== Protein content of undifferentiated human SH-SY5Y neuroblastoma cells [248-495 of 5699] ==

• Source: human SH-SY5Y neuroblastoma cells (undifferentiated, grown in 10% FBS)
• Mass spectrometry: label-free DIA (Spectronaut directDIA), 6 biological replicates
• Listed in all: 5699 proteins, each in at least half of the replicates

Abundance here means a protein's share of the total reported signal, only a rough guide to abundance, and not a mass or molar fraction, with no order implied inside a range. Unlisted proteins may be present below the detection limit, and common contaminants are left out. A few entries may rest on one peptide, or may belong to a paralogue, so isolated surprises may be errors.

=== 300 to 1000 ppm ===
{"Gene": "ACADM", "Protein id": "P11310"}
{"Gene": "ACAT1", "Protein id": "P24752"}
{"Gene": "ACLY", "Protein id": "P53396"}
{"Gene": "ACOT9", "Protein id": "Q9Y305"}
{"Gene": "ACTR3", "Protein id": "P61158"}
{"Gene": "ADH5", "Protein id": "P11766"}
{"Gene": "AHSA1", "Protein id": "O95433"}
{"Gene": "ALDH2", "Protein id": "P05091"}
{"Gene": "ANP32A", "Protein id": "P39687"}
{"Gene": "ANXA2", "Protein id": "P07355"}
{"Gene": "AP2B1", "Protein id": "P63010"}
{"Gene": "APRT", "Protein id": "P07741"}
{"Gene": "ARF4", "Protein id": "P18085"}
{"Gene": "ARPC4", "Protein id": "P59998"}
{"Gene": "ASL", "Protein id": "P04424"}
{"Gene": "ATAD3A", "Protein id": "Q9NVI7"}
{"Gene": "ATIC", "Protein id": "P31939"}
{"Gene": "ATP1A3", "Protein id": "P13637"}
{"Gene": "ATP5F1D", "Protein id": "P30049"}
{"Gene": "ATP6V1A", "Protein id": "P38606"}
{"Gene": "ATP6V1B2", "Protein id": "P21281"}
{"Gene": "BCLAF1", "Protein id": "Q9NYF8"}
{"Gene": "BLVRA", "Protein id": "P53004"}
{"Gene": "BUB3", "Protein id": "O43684"}
{"Gene": "CACYBP", "Protein id": "Q9HB71"}
{"Gene": "CALU", "Protein id": "O43852"}
{"Gene": "CAND1", "Protein id": "Q86VP6"}
{"Gene": "CAP1", "Protein id": "Q01518"}
{"Gene": "CBLN4", "Protein id": "Q9NTU7"}
{"Gene": "CBR1", "Protein id": "P16152"}
{"Gene": "CBX3", "Protein id": "Q13185"}
{"Gene": "CCAR2", "Protein id": "Q8N163"}
{"Gene": "CCT5", "Protein id": "P48643"}
{"Gene": "CCT7", "Protein id": "Q99832"}
{"Gene": "CDC37", "Protein id": "Q16543"}
{"Gene": "CLIC1", "Protein id": "O00299"}
{"Gene": "CLTA", "Protein id": "P09496"}
{"Gene": "COPA", "Protein id": "P53621"}
{"Gene": "COPB2", "Protein id": "P35606"}
{"Gene": "COX5B", "Protein id": "P10606"}
{"Gene": "COX6B1", "Protein id": "P14854"}
{"Gene": "CPNE3", "Protein id": "O75131"}
{"Gene": "CRMP1", "Protein id": "Q14194"}
{"Gene": "CS", "Protein id": "O75390"}
{"Gene": "CSE1L", "Protein id": "P55060"}
{"Gene": "CTSB", "Protein id": "P07858"}
{"Gene": "CTSD", "Protein id": "P07339"}
{"Gene": "CTTN", "Protein id": "Q14247"}
{"Gene": "DARS1", "Protein id": "P14868"}
{"Gene": "DBN1", "Protein id": "Q16643"}
{"Gene": "DBNL", "Protein id": "Q9UJU6"}
{"Gene": "DDB1", "Protein id": "Q16531"}
{"Gene": "DDX1", "Protein id": "Q92499"}
{"Gene": "DHX15", "Protein id": "O43143"}
{"Gene": "DLD", "Protein id": "P09622"}
{"Gene": "DLST", "Protein id": "P36957"}
{"Gene": "DPYSL3", "Protein id": "Q14195"}
{"Gene": "DUT", "Protein id": "P33316"}
{"Gene": "DYNLL1", "Protein id": "P63167"}
{"Gene": "EEF1B2", "Protein id": "P24534"}
{"Gene": "EEF1D", "Protein id": "A0A087X1X7"}
{"Gene": "EIF2S1", "Protein id": "P05198"}
{"Gene": "EIF3C", "Protein id": "Q99613"}
{"Gene": "EIF3H", "Protein id": "O15372"}
{"Gene": "EIF4A3", "Protein id": "P38919"}
{"Gene": "EIF4B", "Protein id": "P23588"}
{"Gene": "EIF4E", "Protein id": "P06730"}
{"Gene": "EIF4H", "Protein id": "Q15056"}
{"Gene": "EIF6", "Protein id": "P56537"}
{"Gene": "ELAVL1", "Protein id": "Q15717"}
{"Gene": "EPRS1", "Protein id": "P07814"}
{"Gene": "EXOSC1", "Protein id": "Q9Y3B2"}
{"Gene": "FAU", "Protein id": "P62861"}
{"Gene": "FH", "Protein id": "P07954"}
{"Gene": "FKBP1A", "Protein id": "P62942"}
{"Gene": "GDI1", "Protein id": "P31150"}
{"Gene": "GGCT", "Protein id": "O75223"}
{"Gene": "GLO1", "Protein id": "Q04760"}
{"Gene": "GMPS", "Protein id": "P49915"}
{"Gene": "GNAS", "Protein id": "Q5JWF2"}
{"Gene": "GNB1", "Protein id": "P62873"}
{"Gene": "GPI", "Protein id": "P06744"}
{"Gene": "GSTO1", "Protein id": "P78417"}
{"Gene": "H1-5", "Protein id": "P16401"}
{"Gene": "H2AZ1/H2AZ2", "Protein id": "P0C0S5"}
{"Gene": "H3-7", "Protein id": "Q5TEC6"}
{"Gene": "HADHB", "Protein id": "P55084"}
{"Gene": "HARS1", "Protein id": "P12081"}
{"Gene": "HDGF", "Protein id": "P51858"}
{"Gene": "HINT1", "Protein id": "P49773"}
{"Gene": "HK1", "Protein id": "P19367"}
{"Gene": "HMGB1", "Protein id": "P09429"}
{"Gene": "HMGB2", "Protein id": "P26583"}
{"Gene": "HNRNPA0", "Protein id": "Q13151"}
{"Gene": "HNRNPDL", "Protein id": "O14979"}
{"Gene": "HNRNPF", "Protein id": "P52597"}
{"Gene": "HSD17B4", "Protein id": "P51659"}
{"Gene": "HSPA1A/HSPA1B", "Protein id": "P0DMV8"}
{"Gene": "HSPA4", "Protein id": "P34932"}
{"Gene": "HYOU1", "Protein id": "Q9Y4L1"}
{"Gene": "IDH1", "Protein id": "O75874"}
{"Gene": "IDH2", "Protein id": "P48735"}
{"Gene": "ILF3", "Protein id": "Q12906"}
{"Gene": "IMMT", "Protein id": "Q16891"}
{"Gene": "IMPDH2", "Protein id": "P12268"}
{"Gene": "IPO4", "Protein id": "Q8TEX9"}
{"Gene": "IPO5", "Protein id": "O00410"}
{"Gene": "JPT2", "Protein id": "Q9H910"}
{"Gene": "KARS1", "Protein id": "Q15046"}
{"Gene": "KHDRBS1", "Protein id": "Q07666"}
{"Gene": "KPNA2", "Protein id": "P52292"}
{"Gene": "LAP3", "Protein id": "P28838"}
{"Gene": "MACROH2A1", "Protein id": "O75367"}
{"Gene": "MAN2C1", "Protein id": "Q9NTJ4"}
{"Gene": "MAT2A", "Protein id": "P31153"}
{"Gene": "MCM3", "Protein id": "P25205"}
{"Gene": "MCM4", "Protein id": "P33991"}
{"Gene": "MCM6", "Protein id": "Q14566"}
{"Gene": "MCM7", "Protein id": "P33993"}
{"Gene": "MRPL12", "Protein id": "P52815"}
{"Gene": "MTHFD1", "Protein id": "P11586"}
{"Gene": "MTPN", "Protein id": "P58546"}
{"Gene": "MYH10", "Protein id": "P35580"}
{"Gene": "MYO1B", "Protein id": "O43795"}
{"Gene": "NAA15", "Protein id": "Q9BXJ9"}
{"Gene": "NAP1L4", "Protein id": "Q99733"}
{"Gene": "NIPSNAP1", "Protein id": "Q9BPW8"}
{"Gene": "NME1", "Protein id": "P15531"}
{"Gene": "NOLC1", "Protein id": "Q14978"}
{"Gene": "NPEPPS", "Protein id": "P55786"}
{"Gene": "NUDC", "Protein id": "Q9Y266"}
{"Gene": "NUMA1", "Protein id": "Q14980"}
{"Gene": "NUP93", "Protein id": "Q8N1F7"}
{"Gene": "OAT", "Protein id": "P04181"}
{"Gene": "PA2G4", "Protein id": "Q9UQ80"}
{"Gene": "PDCD5", "Protein id": "O14737"}
{"Gene": "PDHA1", "Protein id": "P08559"}
{"Gene": "PDHB", "Protein id": "P11177"}
{"Gene": "PEPD", "Protein id": "P12955"}
{"Gene": "PFDN2", "Protein id": "Q9UHV9"}
{"Gene": "PGAM1", "Protein id": "P18669"}
{"Gene": "PGAM5", "Protein id": "Q96HS1"}
{"Gene": "PLOD3", "Protein id": "O60568"}
{"Gene": "PPP1CC", "Protein id": "P36873"}
{"Gene": "PRKCSH", "Protein id": "K7ELL7"}
{"Gene": "PRKDC", "Protein id": "P78527"}
{"Gene": "PRMT1", "Protein id": "Q99873"}
{"Gene": "PRMT8", "Protein id": "Q9NR22"}
{"Gene": "PRPF19", "Protein id": "Q9UMS4"}
{"Gene": "PRPF8", "Protein id": "Q6P2Q9"}
{"Gene": "PSAP", "Protein id": "P07602"}
{"Gene": "PSMA1", "Protein id": "P25786"}
{"Gene": "PSMA4", "Protein id": "P25789"}
{"Gene": "PSMA5", "Protein id": "P28066"}
{"Gene": "PSMA6", "Protein id": "P60900"}
{"Gene": "PSMA7", "Protein id": "O14818"}
{"Gene": "PSMC2", "Protein id": "P35998"}
{"Gene": "PSMC3", "Protein id": "P17980"}
{"Gene": "PSMC4", "Protein id": "P43686"}
{"Gene": "PSMC5", "Protein id": "P62195"}
{"Gene": "PSME1", "Protein id": "Q06323"}
{"Gene": "PTBP1", "Protein id": "P26599"}
{"Gene": "PTBP2", "Protein id": "Q9UKA9"}
{"Gene": "PTMS", "Protein id": "P20962"}
{"Gene": "RAB11B", "Protein id": "Q15907"}
{"Gene": "RAD23B", "Protein id": "P54727"}
{"Gene": "RALY", "Protein id": "Q9UKM9"}
{"Gene": "RARS1", "Protein id": "P54136"}
{"Gene": "RAVER1", "Protein id": "A0A087WZ13"}
{"Gene": "RBM14", "Protein id": "Q96PK6"}
{"Gene": "RBP1", "Protein id": "P09455"}
{"Gene": "RCC2", "Protein id": "Q9P258"}
{"Gene": "RDX", "Protein id": "P35241"}
{"Gene": "RHOA", "Protein id": "P61586"}
{"Gene": "RPL11", "Protein id": "P62913"}
{"Gene": "RPL12", "Protein id": "P30050"}
{"Gene": "RPL13", "Protein id": "P26373"}
{"Gene": "RPL14", "Protein id": "P50914"}
{"Gene": "RPL17", "Protein id": "P18621"}
{"Gene": "RPL24", "Protein id": "P83731"}
{"Gene": "RPL27A", "Protein id": "P46776"}
{"Gene": "RPL28", "Protein id": "P46779"}
{"Gene": "RPL29", "Protein id": "P47914"}
{"Gene": "RPL30", "Protein id": "P62888"}
{"Gene": "RPL31", "Protein id": "P62899"}
{"Gene": "RPL32", "Protein id": "P62910"}
{"Gene": "RPL34", "Protein id": "P49207"}
{"Gene": "RPL35A", "Protein id": "P18077"}
{"Gene": "RPL8", "Protein id": "P62917"}
{"Gene": "RPLP2", "Protein id": "P05387"}
{"Gene": "RPS19", "Protein id": "P39019"}
{"Gene": "RPS2", "Protein id": "P15880"}
{"Gene": "RPS26", "Protein id": "P62854"}
{"Gene": "RPS7", "Protein id": "P62081"}
{"Gene": "RSL1D1", "Protein id": "O76021"}
{"Gene": "RTCB", "Protein id": "Q9Y3I0"}
{"Gene": "RTL1", "Protein id": "A6NKG5"}
{"Gene": "SAFB", "Protein id": "Q15424"}
{"Gene": "SCARB2", "Protein id": "Q14108"}
{"Gene": "SEPTIN11", "Protein id": "Q9NVA2"}
{"Gene": "SEPTIN2", "Protein id": "Q15019"}
{"Gene": "SEPTIN9", "Protein id": "Q9UHD8"}
{"Gene": "SF3B2", "Protein id": "Q13435"}
{"Gene": "SGTA", "Protein id": "O43765"}
{"Gene": "SKP1", "Protein id": "P63208"}
{"Gene": "SLC25A3", "Protein id": "Q00325"}
{"Gene": "SLC25A6", "Protein id": "P12236"}
{"Gene": "SLIRP", "Protein id": "Q9GZT3"}
{"Gene": "SND1", "Protein id": "Q7KZF4"}
{"Gene": "SNRNP200", "Protein id": "O75643"}
{"Gene": "SNRPB/SNRPN", "Protein id": "P14678"}
{"Gene": "SNRPD2", "Protein id": "P62316"}
{"Gene": "SNRPD3", "Protein id": "P62318"}
{"Gene": "SOD1", "Protein id": "P00441"}
{"Gene": "SPTAN1", "Protein id": "Q13813"}
{"Gene": "SPTBN1", "Protein id": "Q01082"}
{"Gene": "SRI", "Protein id": "P30626"}
{"Gene": "SRRM2", "Protein id": "Q9UQ35"}
{"Gene": "SRSF6", "Protein id": "Q13247"}
{"Gene": "ST13", "Protein id": "P50502"}
{"Gene": "STIP1", "Protein id": "P31948"}
{"Gene": "STOML2", "Protein id": "Q9UJZ1"}
{"Gene": "SUB1", "Protein id": "P53999"}
{"Gene": "SUMO1", "Protein id": "P63165"}
{"Gene": "SUMO3", "Protein id": "P55854"}
{"Gene": "TBCA", "Protein id": "O75347"}
{"Gene": "TBCB", "Protein id": "Q99426"}
{"Gene": "TFRC", "Protein id": "P02786"}
{"Gene": "THRAP3", "Protein id": "Q9Y2W1"}
{"Gene": "TIMM13", "Protein id": "Q9Y5L4"}
{"Gene": "TLN1", "Protein id": "Q9Y490"}
{"Gene": "TMPO", "Protein id": "P42167"}
{"Gene": "TXN", "Protein id": "P10599"}
{"Gene": "TXNDC5", "Protein id": "Q8NBS9"}
{"Gene": "TXNL1", "Protein id": "O43396"}
{"Gene": "UBE2M", "Protein id": "P61081"}
{"Gene": "UBE2V1", "Protein id": "Q13404"}
{"Gene": "UBE2V2", "Protein id": "Q15819"}
{"Gene": "UBQLN1", "Protein id": "Q9UMX0"}
{"Gene": "USP5", "Protein id": "P45974"}
{"Gene": "VAT1", "Protein id": "Q99536"}
{"Gene": "VGF", "Protein id": "O15240"}
{"Gene": "WDR1", "Protein id": "O75083"}
{"Gene": "XRCC5", "Protein id": "P13010"}
{"Gene": "XRCC6", "Protein id": "P12956"}
{"Gene": "YBX1", "Protein id": "P67809"}
{"Gene": "YWHAH", "Protein id": "Q04917"}
{"Gene": "ZSCAN2", "Protein id": "Q7Z7L9"}